## Dmel\CG3534 Xylulose kinase in Drosophila melanogaster [Q9VEQ0]

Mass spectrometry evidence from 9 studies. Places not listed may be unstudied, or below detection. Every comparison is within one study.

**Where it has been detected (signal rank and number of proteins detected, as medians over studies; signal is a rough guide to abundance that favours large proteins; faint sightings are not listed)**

whole body [#1500 of 4300 (2 studies, 1000 to 2000)]
prepupa [#2900 of 6900 (1 study)]
head [#2700 of 5300 (3 studies, 2000 to 3100)]
larva [#2700 of 5100 (2 studies, 2600 to 2800)]
testis [#3000 of 5700 (1 study)]

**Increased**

dissected guts of adult male Drosophila melanogaster | P. entomophila infection (6 h) vs uninfected | 2.1× (n=5)
dissected guts of adult male Drosophila melanogaster | P. entomophila infection (16 h) vs uninfected | 2.1× (n=5)

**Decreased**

fat body of third instar Drosophila melanogaster larvae | POLγ exonuclease-deficient mtDNA mutator vs tamas wild-type control | 1.7× (n=4)
whole third instar Drosophila melanogaster larvae | POLγ exonuclease-deficient mtDNA mutator vs tamas wild-type control | 1.7× (n=4)

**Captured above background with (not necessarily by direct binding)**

NeutrAvidin pull-downs of biotinylated proteins from fat body of Drosophila melanogaster larvae 0 h after wing imaginal disc ablation | Golgi Mgat2-TurboID vs cytosolic V5-TurboID labeling | 7.5× (n=3)
NeutrAvidin pull-downs of biotinylated proteins from fat body of Drosophila melanogaster larvae 0 h after wing imaginal disc ablation | ER BirA*G3-ER vs cytosolic V5-TurboID labeling | 10× (n=3)